# Proteome of mock-infected human iPSC-derived neurons, 48 hours [1-329 of 8238]

Human KOLF2.1J iPSCs with a doxycycline-inducible NGN2 transgene were differentiated into neurons for 21 days. They were then given virus diluent in place of influenza A virus and harvested two days later. They serve as the matched uninfected control for an influenza infection series.

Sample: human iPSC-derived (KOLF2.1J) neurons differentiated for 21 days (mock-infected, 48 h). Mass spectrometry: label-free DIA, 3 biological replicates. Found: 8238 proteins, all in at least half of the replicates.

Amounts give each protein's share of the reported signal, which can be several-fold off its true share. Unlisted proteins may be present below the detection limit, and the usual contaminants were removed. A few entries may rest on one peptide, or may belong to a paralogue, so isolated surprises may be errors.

| rank | gene | description | share (%) | found in |
| --- | --- | --- | --- | --- |
| 1 | TUBA3C/TUBA3D/TUBA1A/… | Tubulin alpha-3C chain | 7.8 | 3/3 |
| 2 | TUBB4B/TUBB4A/TUBB | Tubulin beta-4B chain | 4.9 | 3/3 |
| 3 | TUBB3/TUBB6 | Tubulin beta-3 chain | 4.6 | 3/3 |
| 4 | TUBA1A/TUBAL3/TUBA1B/… | Tubulin alpha-1A chain | 4.1 | 3/3 |
| 5 | ACTBL2/ACTC1/ACTB/… | Beta-actin-like protein 2 | 2.5 | 3/3 |
| 6 | H2BC5/H2BC17/H2BC11/… | Histone H2B type 1-D | 1.1 | 3/3 |
| 7 | INA | Alpha-internexin | 1.1 | 3/3 |
| 8 | TUBB | Tubulin beta chain | 0.94 | 3/3 |
| 9 | TUBB2A/TUBB2B | Tubulin beta-2A chain | 0.8 | 3/3 |
| 10 | PPIA | Peptidyl-prolyl cis-trans isomerase A | 0.73 | 3/3 |
| 11 | CRMP1 | Dihydropyrimidinase-related protein 1 | 0.71 | 3/3 |
| 12 | TUBA4B | Tubulin-like protein alpha-4B | 0.68 | 3/3 |
| 13 | H2AJ/H2AX/H2AC12/… | Histone H2A.J | 0.67 | 3/3 |
| 14 | TUBB6 | Tubulin beta-6 chain | 0.61 | 3/3 |
| 15 | H4C1 | Histone H4 | 0.6 | 3/3 |
| 16 | EEF1A2 | Elongation factor 1-alpha 2 | 0.58 | 3/3 |
| 17 | NEFM | Neurofilament medium polypeptide | 0.56 | 3/3 |
| 18 | DPYSL2 | Dihydropyrimidinase-related protein 2 | 0.54 | 3/3 |
| 19 | H2AZ2/H2AZ1 | Histone H2A.V | 0.53 | 3/3 |
| 20 | YWHAE | 14-3-3 protein epsilon | 0.52 | 3/3 |
| 21 | GAPDH | Glyceraldehyde-3-phosphate dehydrogenase | 0.5 | 3/3 |
| 22 | PRDX2 | Peroxiredoxin-2 | 0.45 | 3/3 |
| 23 | NEFL | Neurofilament light polypeptide | 0.45 | 3/3 |
| 24 | HSPA8/HSPA2 | Heat shock cognate 71 kDa protein | 0.43 | 3/3 |
| 25 | DPYSL3 | Dihydropyrimidinase-related protein 3 | 0.4 | 3/3 |
| 26 | HSP90AA2P/HSP90AB1/HSP90AB2P/… | Heat shock protein HSP 90-alpha A2 | 0.4 | 3/3 |
| 27 | MAPT | Microtubule-associated protein tau | 0.4 | 3/3 |
| 28 | LDHB | L-lactate dehydrogenase B chain | 0.35 | 3/3 |
| 29 | PRDX1 | Peroxiredoxin-1 | 0.33 | 3/3 |
| 30 | CKB | Creatine kinase B-type | 0.31 | 3/3 |
| 31 | MAP1B | Microtubule-associated protein 1B | 0.31 | 3/3 |
| 32 | VIM | Vimentin | 0.31 | 3/3 |
| 33 | H3-3A/H3-4/H3C15/… | Histone H3.3 | 0.3 | 3/3 |
| 34 | ATP5F1A | ATP synthase F(1) complex subunit alpha, mitochondrial | 0.3 | 3/3 |
| 35 | UCHL1 | Ubiquitin carboxyl-terminal hydrolase isozyme L1 | 0.3 | 3/3 |
| 36 | HNRNPA2B1 | Heterogeneous nuclear ribonucleoproteins A2/B1 | 0.3 | 3/3 |
| 37 | YWHAZ | 14-3-3 protein zeta/delta | 0.3 | 3/3 |
| 38 | ENO2 | Gamma-enolase | 0.29 | 3/3 |
| 39 | ATP5F1B | ATP synthase F(1) complex subunit beta, mitochondrial | 0.28 | 3/3 |
| 40 | H1-3/H1-4/H1-2 | Histone H1.3 | 0.28 | 3/3 |
| 41 | EEF1A1/EEF1A1P5 | Elongation factor 1-alpha 1 | 0.28 | 3/3 |
| 42 | CFL1/CFL2 | Cofilin-1 | 0.28 | 3/3 |
| 43 | HNRNPA1 | Heterogeneous nuclear ribonucleoprotein A1 | 0.27 | 3/3 |
| 44 | RTN1 | Reticulon-1 | 0.25 | 3/3 |
| 45 | GDI2 | Rab GDP dissociation inhibitor beta | 0.25 | 3/3 |
| 46 | PGAM1 | Phosphoglycerate mutase 1 | 0.25 | 3/3 |
| 47 | PGK1 | Phosphoglycerate kinase 1 | 0.25 | 3/3 |
| 48 | SLC25A31/SLC25A5/SLC25A6/… | ADP/ATP translocase 4 | 0.25 | 3/3 |
| 49 | ACOT7 | Cytosolic acyl coenzyme A thioester hydrolase | 0.23 | 3/3 |
| 50 | PKM | Pyruvate kinase PKM | 0.22 | 3/3 |
| 51 | PFN1 | Profilin-1 | 0.22 | 3/3 |
| 52 | GDI1 | Rab GDP dissociation inhibitor alpha | 0.22 | 3/3 |
| 53 | PRDX5 | Peroxiredoxin-5, mitochondrial | 0.22 | 3/3 |
| 54 | IDH2 | Isocitrate dehydrogenase [NADP], mitochondrial | 0.21 | 3/3 |
| 55 | GNB1/GNB2 | Guanine nucleotide-binding protein G(I)/G(S)/G(T) subunit beta-1 | 0.2 | 3/3 |
| 56 | ATP1A3 | Sodium/potassium-transporting ATPase subunit alpha-3 | 0.2 | 3/3 |
| 57 | HNRNPK | Heterogeneous nuclear ribonucleoprotein K | 0.19 | 3/3 |
| 58 | DPYSL5 | Dihydropyrimidinase-related protein 5 | 0.19 | 3/3 |
| 59 | MDH1 | Malate dehydrogenase, cytoplasmic | 0.19 | 3/3 |
| 60 | ATP5MG | ATP synthase F(0) complex subunit g, mitochondrial | 0.19 | 3/3 |
| 61 | DCX | Neuronal migration protein doublecortin | 0.19 | 3/3 |
| 62 | YWHAG | 14-3-3 protein gamma | 0.19 | 3/3 |
| 63 | MAP1LC3B2/MAP1LC3B/MAP1LC3A | Microtubule-associated protein 1 light chain 3 beta 2 | 0.19 | 3/3 |
| 64 | CLTC/CLTCL1 | Clathrin heavy chain 1 | 0.18 | 3/3 |
| 65 | UBA1 | Ubiquitin-like modifier-activating enzyme 1 | 0.18 | 3/3 |
| 66 | HSP90AA1 | Heat shock protein HSP 90-alpha | 0.18 | 3/3 |
| 67 | HSPA6/HSPA7 | Heat shock 70 kDa protein 6 | 0.17 | 3/3 |
| 68 | FSCN1 | Fascin | 0.17 | 3/3 |
| 69 | IDH1 | Isocitrate dehydrogenase [NADP] cytoplasmic | 0.17 | 3/3 |
| 70 | UBA52/RPS27A/UBB/… | Ubiquitin-ribosomal protein eL40 fusion protein | 0.17 | 3/3 |
| 71 | PEBP1 | Phosphatidylethanolamine-binding protein 1 | 0.16 | 3/3 |
| 72 | TKT | Transketolase | 0.16 | 3/3 |
| 73 | MDH2 | Malate dehydrogenase, mitochondrial | 0.16 | 3/3 |
| 74 | XPNPEP3 | Xaa-Pro aminopeptidase 3 | 0.16 | 3/3 |
| 75 | ENO1 | Alpha-enolase | 0.16 | 3/3 |
| 76 | ATP5MF | ATP synthase F(0) complex subunit f, mitochondrial | 0.16 | 3/3 |
| 77 | ARF5 | ADP-ribosylation factor 5 | 0.15 | 3/3 |
| 78 | SNCG | Gamma-synuclein | 0.15 | 3/3 |
| 79 | GNAO1 | Guanine nucleotide-binding protein G(o) subunit alpha | 0.15 | 3/3 |
| 80 | VDAC2 | Non-selective voltage-gated ion channel VDAC2 | 0.15 | 3/3 |
| 81 | YWHAQ | 14-3-3 protein theta | 0.14 | 3/3 |
| 82 | TPI1 | Triosephosphate isomerase | 0.14 | 3/3 |
| 83 | VAT1 | Synaptic vesicle membrane protein VAT-1 homolog | 0.14 | 3/3 |
| 84 | GSTP1 | Glutathione S-transferase P | 0.14 | 3/3 |
| 85 | RAB1A/RAB1B | Ras-related protein Rab-1A | 0.14 | 3/3 |
| 86 | PRPH | Peripherin | 0.14 | 3/3 |
| 87 | EDIL3 | EGF-like repeat and discoidin I-like domain-containing protein 3 | 0.13 | 3/3 |
| 88 | ATP1B1 | Sodium/potassium-transporting ATPase subunit beta-1 | 0.13 | 3/3 |
| 89 | RAN | GTP-binding nuclear protein Ran | 0.13 | 3/3 |
| 90 | ALDOA | Fructose-bisphosphate aldolase A | 0.13 | 3/3 |
| 91 | KIF20B | Kinesin-like protein KIF20B | 0.13 | 3/3 |
| 92 | EEF2 | Elongation factor 2 | 0.13 | 3/3 |
| 93 | EIF4A1 | Eukaryotic initiation factor 4A-I | 0.13 | 3/3 |
| 94 | HNRNPU | Heterogeneous nuclear ribonucleoprotein U | 0.12 | 3/3 |
| 95 | STXBP1 | Syntaxin-binding protein 1 | 0.12 | 3/3 |
| 96 | VDAC3 | Non-selective voltage-gated ion channel VDAC3 | 0.12 | 3/3 |
| 97 | VDAC1 | Non-selective voltage-gated ion channel VDAC1 | 0.12 | 3/3 |
| 98 | SLC25A3 | Solute carrier family 25 member 3 | 0.12 | 3/3 |
| 99 | PARK7 | Parkinson disease protein 7 | 0.12 | 3/3 |
| 100 | RAC3/RAC2/RAC1 | Ras-related C3 botulinum toxin substrate 3 | 0.12 | 3/3 |
| 101 | PPP2R1A | Serine/threonine-protein phosphatase 2A 65 kDa regulatory subunit A alpha isoform | 0.12 | 3/3 |
| 102 | YWHAB | 14-3-3 protein beta/alpha | 0.11 | 3/3 |
| 103 | VCP | Transitional endoplasmic reticulum ATPase | 0.11 | 3/3 |
| 104 | ACAT2 | Acetyl-CoA acetyltransferase, cytosolic | 0.11 | 3/3 |
| 105 | MIF | Macrophage migration inhibitory factor | 0.11 | 3/3 |
| 106 | MT-CO2 | Cytochrome c oxidase subunit 2 | 0.11 | 3/3 |
| 107 | NCAM1 | Neural cell adhesion molecule 1 | 0.11 | 3/3 |
| 108 | HSP90B1 | Endoplasmin | 0.11 | 3/3 |
| 109 | RTN4 | Reticulon-4 | 0.11 | 3/3 |
| 110 | RBP1 | Retinol-binding protein 1 | 0.11 | 3/3 |
| 111 | HK1 | Hexokinase-1 | 0.11 | 3/3 |
| 112 | HNRNPD | Heterogeneous nuclear ribonucleoprotein D0 | 0.11 | 3/3 |
| 113 | COTL1 | Coactosin-like protein | 0.1 | 3/3 |
| 114 | GPI | Glucose-6-phosphate isomerase | 0.1 | 3/3 |
| 115 | PDIA3 | Protein disulfide-isomerase A3 | 0.1 | 3/3 |
| 116 | RAB10 | Ras-related protein Rab-10 | 0.1 | 3/3 |
| 117 | MACROH2A2 | Core histone macro-H2A.2 | 0.1 | 3/3 |
| 118 | DPYSL4 | Dihydropyrimidinase-related protein 4 | 0.1 | 3/3 |
| 119 | HNRNPA3 | Heterogeneous nuclear ribonucleoprotein A3 | 0.1 | 3/3 |
| 120 | PYGM/PYGL/PYGB | Glycogen phosphorylase, muscle form | 0.099 | 3/3 |
| 121 | ACLY | ATP-citrate synthase | 0.098 | 3/3 |
| 122 | GOT2 | Aspartate aminotransferase, mitochondrial | 0.097 | 3/3 |
| 123 | RPL27A | Large ribosomal subunit protein uL15 | 0.097 | 3/3 |
| 124 | RAB6A | Ras-related protein Rab-6A | 0.097 | 3/3 |
| 125 | PLD3 | 5'-3' exonuclease PLD3 | 0.097 | 3/3 |
| 126 | HSPD1 | 60 kDa heat shock protein, mitochondrial | 0.097 | 3/3 |
| 127 | AKR1A1 | Aldo-keto reductase family 1 member A1 | 0.096 | 3/3 |
| 128 | DYNC1H1 | Cytoplasmic dynein 1 heavy chain 1 | 0.096 | 3/3 |
| 129 | CAND1 | Cullin-associated NEDD8-dissociated protein 1 | 0.096 | 3/3 |
| 130 | RUFY3 | Protein RUFY3 | 0.095 | 3/3 |
| 131 | CCT8 | T-complex protein 1 subunit theta | 0.094 | 3/3 |
| 132 | HSPA5 | Endoplasmic reticulum chaperone BiP | 0.093 | 3/3 |
| 133 | ATP5PO | ATP synthase peripheral stalk subunit OSCP, mitochondrial | 0.093 | 3/3 |
| 134 | MATR3 | Matrin-3 | 0.093 | 3/3 |
| 135 | PAFAH1B3 | Platelet-activating factor acetylhydrolase IB subunit alpha1 | 0.091 | 3/3 |
| 136 | PRDX3 | Thioredoxin-dependent peroxide reductase, mitochondrial | 0.091 | 3/3 |
| 137 | CNTN1 | Contactin-1 | 0.091 | 3/3 |
| 138 | PGD | 6-phosphogluconate dehydrogenase, decarboxylating | 0.09 | 3/3 |
| 139 | AK1 | Adenylate kinase isoenzyme 1 | 0.09 | 3/3 |
| 140 | H1-5 | Histone H1.5 | 0.09 | 3/3 |
| 141 | HNRNPC | Heterogeneous nuclear ribonucleoproteins C1/C2 | 0.089 | 3/3 |
| 142 | CTSD | Cathepsin D | 0.087 | 3/3 |
| 143 | RAB2A/RAB2B | Ras-related protein Rab-2A | 0.087 | 3/3 |
| 144 | TUBAL3 | Tubulin alpha chain-like 3 | 0.086 | 3/3 |
| 145 | EEF1G | Elongation factor 1-gamma | 0.086 | 3/3 |
| 146 | RAB7A | Ras-related protein Rab-7a | 0.085 | 3/3 |
| 147 | SLC25A6/SLC25A4 | ADP/ATP translocase 3 | 0.085 | 3/3 |
| 148 | RPS18 | Small ribosomal subunit protein uS13 | 0.085 | 3/3 |
| 149 | TUBB4A | Tubulin beta-4A chain | 0.085 | 3/3 |
| 150 | ARF4 | ADP-ribosylation factor 4 | 0.084 | 3/3 |
| 151 | CS | Citrate synthase, mitochondrial | 0.084 | 3/3 |
| 152 | CLIC1 | Chloride intracellular channel protein 1 | 0.084 | 3/3 |
| 153 | VAT1L | Synaptic vesicle membrane protein VAT-1 homolog-like | 0.083 | 3/3 |
| 154 | NIPSNAP1 | Protein NipSnap homolog 1 | 0.083 | 3/3 |
| 155 | ATP5F1C | ATP synthase F(1) complex subunit gamma, mitochondrial | 0.083 | 3/3 |
| 156 | KRAS | GTPase KRas | 0.083 | 3/3 |
| 157 | MAP2 | Microtubule-associated protein 2 | 0.083 | 3/3 |
| 158 | PHB2 | Prohibitin-2 | 0.082 | 3/3 |
| 159 | PPIB | Peptidyl-prolyl cis-trans isomerase B | 0.082 | 3/3 |
| 160 | WDR1 | WD repeat-containing protein 1 | 0.081 | 3/3 |
| 161 | KIF5B/KIF5A/KIF5C | Kinesin-1 heavy chain | 0.081 | 3/3 |
| 162 | NSF | Vesicle-fusing ATPase | 0.081 | 3/3 |
| 163 | NPM1 | Nucleophosmin | 0.081 | 3/3 |
| 164 | SARS1 | Serine--tRNA ligase, cytoplasmic | 0.08 | 3/3 |
| 165 | STIP1 | Stress-induced-phosphoprotein 1 | 0.08 | 3/3 |
| 166 | YWHAH | 14-3-3 protein eta | 0.08 | 3/3 |
| 167 | CCT3 | T-complex protein 1 subunit gamma | 0.08 | 3/3 |
| 168 | RPL4 | Large ribosomal subunit protein uL4 | 0.08 | 3/3 |
| 169 | RPS9 | Small ribosomal subunit protein uS4 | 0.08 | 3/3 |
| 170 | DDX39B | Spliceosome RNA helicase DDX39B | 0.079 | 3/3 |
| 171 | CKMT1A | Creatine kinase U-type, mitochondrial | 0.079 | 3/3 |
| 172 | DNM1 | Dynamin-1 | 0.079 | 3/3 |
| 173 | TCP1 | T-complex protein 1 subunit alpha | 0.079 | 3/3 |
| 174 | FASN | Fatty acid synthase | 0.078 | 3/3 |
| 175 | NME2/NME2P1 | Nucleoside diphosphate kinase B | 0.078 | 3/3 |
| 176 | DCLK1 | Serine/threonine-protein kinase DCLK1 | 0.078 | 3/3 |
| 177 | RPL14 | Large ribosomal subunit protein eL14 | 0.078 | 3/3 |
| 178 | ARF3/ARF1 | ADP-ribosylation factor 3 | 0.078 | 3/3 |
| 179 | TUFM | Elongation factor Tu, mitochondrial | 0.078 | 3/3 |
| 180 | PFN2 | Profilin-2 | 0.077 | 3/3 |
| 181 | DDX5 | Probable ATP-dependent RNA helicase DDX5 | 0.077 | 3/3 |
| 182 | RPL6 | Large ribosomal subunit protein eL6 | 0.077 | 3/3 |
| 183 | PPP2CB/PPP2CA | Serine/threonine-protein phosphatase 2A catalytic subunit beta isoform | 0.076 | 3/3 |
| 184 | CAP1 | Adenylyl cyclase-associated protein 1 | 0.076 | 3/3 |
| 185 | DNM2/DNM3 | Dynamin-2 | 0.075 | 3/3 |
| 186 | AKR1B1 | Aldo-keto reductase family 1 member B1 | 0.075 | 3/3 |
| 187 | CAPZA2 | F-actin-capping protein subunit alpha-2 | 0.075 | 3/3 |
| 188 | RPS10/RPS10P5 | Small ribosomal subunit protein eS10 | 0.074 | 3/3 |
| 189 | USP5 | Ubiquitin carboxyl-terminal hydrolase 5 | 0.074 | 3/3 |
| 190 | ATP6V1A | V-type proton ATPase catalytic subunit A | 0.074 | 3/3 |
| 191 | CCT5 | T-complex protein 1 subunit epsilon | 0.074 | 3/3 |
| 192 | PCBP2 | Poly(rC)-binding protein 2 | 0.073 | 3/3 |
| 193 | PFKM | ATP-dependent 6-phosphofructokinase, muscle type | 0.073 | 3/3 |
| 194 | SRSF3 | Serine/arginine-rich splicing factor 3 | 0.072 | 3/3 |
| 195 | SRSF1 | Serine/arginine-rich splicing factor 1 | 0.072 | 3/3 |
| 196 | HSPA4 | Heat shock 70 kDa protein 4 | 0.072 | 3/3 |
| 197 | HSPE1 | 10 kDa heat shock protein, mitochondrial | 0.072 | 3/3 |
| 198 | MACROH2A1 | Core histone macro-H2A.1 | 0.071 | 3/3 |
| 199 | EPB41L1/EPB41L3/EPB41 | Band 4.1-like protein 1 | 0.071 | 3/3 |
| 200 | RAB5C | Ras-related protein Rab-5C | 0.071 | 3/3 |
| 201 | CRABP1 | Cellular retinoic acid-binding protein 1 | 0.07 | 3/3 |
| 202 | STRBP | Spermatid perinuclear RNA-binding protein | 0.07 | 3/3 |
| 203 | RAB11A/RAB11B | Ras-related protein Rab-11A | 0.07 | 3/3 |
| 204 | FABP5 | Fatty acid-binding protein 5 | 0.07 | 3/3 |
| 205 | L1CAM | Neural cell adhesion molecule L1 | 0.069 | 3/3 |
| 206 | ATP6V1B2 | V-type proton ATPase subunit B, brain isoform | 0.069 | 3/3 |
| 207 | CYB5R3 | NADH-cytochrome b5 reductase 3 | 0.069 | 3/3 |
| 208 | LDHA | L-lactate dehydrogenase A chain | 0.068 | 3/3 |
| 209 | IGF2BP1 | Insulin-like growth factor 2 mRNA-binding protein 1 | 0.068 | 3/3 |
| 210 | ADD2 | Beta-adducin | 0.068 | 3/3 |
| 211 | KPNB1 | Importin subunit beta-1 | 0.068 | 3/3 |
| 212 | PCBP1 | Poly(rC)-binding protein 1 | 0.067 | 3/3 |
| 213 | SEPTIN3 | Neuronal-specific septin-3 | 0.067 | 3/3 |
| 214 | MAPRE2 | Microtubule-associated protein RP/EB family member 2 | 0.067 | 3/3 |
| 215 | PTGES3 | Prostaglandin E synthase 3 | 0.066 | 3/3 |
| 216 | RPS16 | Small ribosomal subunit protein uS9 | 0.066 | 3/3 |
| 217 | CORO1C | Coronin-1C | 0.065 | 3/3 |
| 218 | SEPTIN11/SEPTIN8/SEPTIN6 | Septin-11 | 0.064 | 3/3 |
| 219 | HSPA9 | Stress-70 protein, mitochondrial | 0.064 | 3/3 |
| 220 | CCT4 | T-complex protein 1 subunit delta | 0.064 | 3/3 |
| 221 | NAPB | Beta-soluble NSF attachment protein | 0.064 | 3/3 |
| 222 | STMN1 | Stathmin | 0.064 | 3/3 |
| 223 | SCRN1 | Secernin-1 | 0.063 | 3/3 |
| 224 | PRKACB/PRKACA | cAMP-dependent protein kinase catalytic subunit beta | 0.063 | 3/3 |
| 225 | UBE2N | Ubiquitin-conjugating enzyme E2 N | 0.063 | 3/3 |
| 226 | RPS3 | Small ribosomal subunit protein uS3 | 0.063 | 3/3 |
| 227 | NPEPPS/NPEPPSL1 | Puromycin-sensitive aminopeptidase | 0.063 | 3/3 |
| 228 | HNRNPM | Heterogeneous nuclear ribonucleoprotein M | 0.062 | 3/3 |
| 229 | KATNAL2 | Katanin p60 ATPase-containing subunit A-like 2 | 0.062 | 2/3 |
| 230 | ACTR2 | Actin-related protein 2 | 0.062 | 3/3 |
| 231 | SYT2/SYT1/SYT5 | Synaptotagmin-2 | 0.062 | 3/3 |
| 232 | CCT2 | T-complex protein 1 subunit beta | 0.062 | 3/3 |
| 233 | KLC1/KLC2 | Kinesin light chain 1 | 0.061 | 3/3 |
| 234 | PSMA7 | Proteasome subunit alpha type-7 | 0.061 | 3/3 |
| 235 | RAB3D/RAB3B/RAB3C | Ras-related protein Rab-3D | 0.061 | 3/3 |
| 236 | CANX | Calnexin | 0.061 | 3/3 |
| 237 | RPS8 | Small ribosomal subunit protein eS8 | 0.061 | 3/3 |
| 238 | FUS | RNA-binding protein FUS | 0.06 | 3/3 |
| 239 | PDIA6 | Protein disulfide-isomerase A6 | 0.06 | 3/3 |
| 240 | PRKAR2B | cAMP-dependent protein kinase type II-beta regulatory subunit | 0.06 | 3/3 |
| 241 | MAPRE3 | Microtubule-associated protein RP/EB family member 3 | 0.06 | 3/3 |
| 242 | THY1 | Thy-1 membrane glycoprotein | 0.06 | 3/3 |
| 243 | HNRNPH1 | Heterogeneous nuclear ribonucleoprotein H | 0.059 | 3/3 |
| 244 | NONO | Non-POU domain-containing octamer-binding protein | 0.059 | 3/3 |
| 245 | RPS7 | Small ribosomal subunit protein eS7 | 0.059 | 3/3 |
| 246 | CAPZA1 | F-actin-capping protein subunit alpha-1 | 0.059 | 3/3 |
| 247 | MYO5A | Unconventional myosin-Va | 0.059 | 3/3 |
| 248 | RPS25 | Small ribosomal subunit protein eS25 | 0.058 | 3/3 |
| 249 | MAPRE1 | Microtubule-associated protein RP/EB family member 1 | 0.058 | 3/3 |
| 250 | RAB14 | Ras-related protein Rab-14 | 0.058 | 3/3 |
| 251 | SFPQ | Splicing factor, proline- and glutamine-rich | 0.058 | 3/3 |
| 252 | ELAVL4 | ELAV-like protein 4 | 0.058 | 3/3 |
| 253 | RPL13 | Large ribosomal subunit protein eL13 | 0.058 | 3/3 |
| 254 | SEPTIN7 | Septin-7 | 0.057 | 3/3 |
| 255 | RPS14 | Small ribosomal subunit protein uS11 | 0.057 | 3/3 |
| 256 | RALB/RALA | Ras-related protein Ral-B | 0.057 | 3/3 |
| 257 | ARPC4 | Actin-related protein 2/3 complex subunit 4 | 0.057 | 3/3 |
| 258 | PHGDH | D-3-phosphoglycerate dehydrogenase | 0.057 | 3/3 |
| 259 | HNRNPR | Heterogeneous nuclear ribonucleoprotein R | 0.057 | 3/3 |
| 260 | HYOU1 | Hypoxia up-regulated protein 1 | 0.057 | 3/3 |
| 261 | CNDP2 | Cytosolic non-specific dipeptidase | 0.056 | 3/3 |
| 262 | ATP5PB | ATP synthase peripheral stalk subunit b, mitochondrial | 0.056 | 3/3 |
| 263 | TAGLN3 | Transgelin-3 | 0.056 | 3/3 |
| 264 | RPL7 | Large ribosomal subunit protein uL30 | 0.056 | 3/3 |
| 265 | CDC42 | Cell division control protein 42 homolog | 0.055 | 3/3 |
| 266 | PRDX6 | Peroxiredoxin-6 | 0.055 | 3/3 |
| 267 | CCT6A | T-complex protein 1 subunit zeta | 0.055 | 3/3 |
| 268 | RHOA/RHOC/RHOB | Transforming protein RhoA | 0.055 | 3/3 |
| 269 | RACK1 | Small ribosomal subunit protein RACK1 | 0.055 | 3/3 |
| 270 | ACO2 | Aconitate hydratase, mitochondrial | 0.055 | 3/3 |
| 271 | CXADR | Coxsackievirus and adenovirus receptor | 0.054 | 3/3 |
| 272 | AHCY | Adenosylhomocysteinase | 0.054 | 3/3 |
| 273 | PSMB2 | Proteasome subunit beta type-2 | 0.054 | 3/3 |
| 274 | COX7A2 | Cytochrome c oxidase subunit 7A2, mitochondrial | 0.054 | 3/3 |
| 275 | GLOD4 | Glyoxalase domain-containing protein 4 | 0.054 | 3/3 |
| 276 | H1-0 | Histone H1.0 | 0.054 | 3/3 |
| 277 | RPL18 | Large ribosomal subunit protein eL18 | 0.054 | 3/3 |
| 278 | MGST3 | Glutathione S-transferase 3, mitochondrial | 0.053 | 3/3 |
| 279 | SERPINB9 | Serpin B9 | 0.053 | 3/3 |
| 280 | PHB1 | Prohibitin 1 | 0.053 | 3/3 |
| 281 | ACTR3 | Actin-related protein 3 | 0.052 | 3/3 |
| 282 | PSMA4 | Proteasome subunit alpha type-4 | 0.052 | 3/3 |
| 283 | CYRIB | CYFIP-related Rac1 interactor B | 0.052 | 3/3 |
| 284 | NANS | N-acetylneuraminate-9-phosphate synthase | 0.052 | 3/3 |
| 285 | GOT1 | Aspartate aminotransferase, cytoplasmic | 0.052 | 3/3 |
| 286 | ATP6V1E1 | V-type proton ATPase subunit E 1 | 0.052 | 3/3 |
| 287 | RPS4X/RPS4Y2 | Small ribosomal subunit protein eS4, X isoform | 0.052 | 3/3 |
| 288 | GANAB | Neutral alpha-glucosidase AB | 0.051 | 3/3 |
| 289 | ACTC1/ACTA2/ACTA1/… | Actin, alpha cardiac muscle 1 | 0.051 | 3/3 |
| 290 | EIF5A2/EIF5A/EIF5AL1 | Eukaryotic translation initiation factor 5A-2 | 0.051 | 3/3 |
| 291 | PSIP1 | PC4 and SFRS1-interacting protein | 0.051 | 3/3 |
| 292 | UBE2V2 | Ubiquitin-conjugating enzyme E2 variant 2 | 0.051 | 3/3 |
| 293 | SPTBN1 | Spectrin beta chain, non-erythrocytic 1 | 0.051 | 3/3 |
| 294 | RTN3 | Reticulon-3 | 0.051 | 3/3 |
| 295 | PAFAH1B1 | Platelet-activating factor acetylhydrolase IB subunit beta | 0.051 | 3/3 |
| 296 | CCT7 | T-complex protein 1 subunit eta | 0.05 | 3/3 |
| 297 | ARL6IP5 | PRA1 family protein 3 | 0.05 | 3/3 |
| 298 | HNRNPDL | Heterogeneous nuclear ribonucleoprotein D-like | 0.05 | 3/3 |
| 299 | RPL27 | Large ribosomal subunit protein eL27 | 0.05 | 3/3 |
| 300 | ALDH7A1 | Alpha-aminoadipic semialdehyde dehydrogenase | 0.049 | 3/3 |
| 301 | ST13P5/ST13 | Putative protein FAM10A5 | 0.049 | 3/3 |
| 302 | DLST | Dihydrolipoyllysine-residue succinyltransferase component of 2-oxoglutarate dehydrogenase complex, mitochondrial | 0.049 | 3/3 |
| 303 | ALCAM | CD166 antigen | 0.049 | 3/3 |
| 304 | USP14 | Ubiquitin carboxyl-terminal hydrolase 14 | 0.049 | 3/3 |
| 305 | RPS13 | Small ribosomal subunit protein uS15 | 0.048 | 3/3 |
| 306 | HACD3 | Very-long-chain (3R)-3-hydroxyacyl-CoA dehydratase 3 | 0.048 | 3/3 |
| 307 | PSMA1 | Proteasome subunit alpha type-1 | 0.048 | 3/3 |
| 308 | RAP1B/RAP1A | Ras-related protein Rap-1b | 0.048 | 3/3 |
| 309 | RAB3A | Ras-related protein Rab-3A | 0.048 | 3/3 |
| 310 | RPS2 | Small ribosomal subunit protein uS5 | 0.048 | 3/3 |
| 311 | ARPC2 | Actin-related protein 2/3 complex subunit 2 | 0.048 | 3/3 |
| 312 | RPL30 | Large ribosomal subunit protein eL30 | 0.048 | 3/3 |
| 313 | ATP6V0D1 | V-type proton ATPase subunit d 1 | 0.048 | 3/3 |
| 314 | CYCS | Cytochrome c | 0.047 | 3/3 |
| 315 | ADH5 | Alcohol dehydrogenase class-3 | 0.047 | 3/3 |
| 316 | HSPA12A | Heat shock 70 kDa protein 12A | 0.047 | 3/3 |
| 317 | XRCC5 | X-ray repair cross-complementing protein 5 | 0.047 | 3/3 |
| 318 | FAU | Ubiquitin-like FUBI-ribosomal protein eS30 fusion protein | 0.047 | 3/3 |
| 319 | PPP1CA/PPP1CB/PPP1CC | Serine/threonine-protein phosphatase PP1-alpha catalytic subunit | 0.046 | 3/3 |
| 320 | RPS3A | Small ribosomal subunit protein eS1 | 0.046 | 3/3 |
| 321 | SYP | Synaptophysin | 0.046 | 3/3 |
| 322 | CAPZB | F-actin-capping protein subunit beta | 0.046 | 3/3 |
| 323 | TRAP1 | Heat shock protein 75 kDa, mitochondrial | 0.046 | 3/3 |
| 324 | IMPA1 | Inositol monophosphatase 1 | 0.046 | 3/3 |
| 325 | HMGB1/HMGB1P1 | High mobility group protein B1 | 0.046 | 3/3 |
| 326 | TMEM35A | Novel acetylcholine receptor chaperone | 0.045 | 3/3 |
| 327 | DSTN | Destrin | 0.045 | 3/3 |
| 328 | XRCC6 | X-ray repair cross-complementing protein 6 | 0.045 | 3/3 |
| 329 | ILF2 | Interleukin enhancer-binding factor 2 | 0.045 | 3/3 |

Cytoskeletal proteins dominate, and typical neuronal markers rank high: alpha-internexin, neurofilament light and medium chains, tau, UCHL1, gamma-enolase and reticulon-1. Glycolytic enzymes and chaperones such as HSC70 and HSP90 also sit near the top.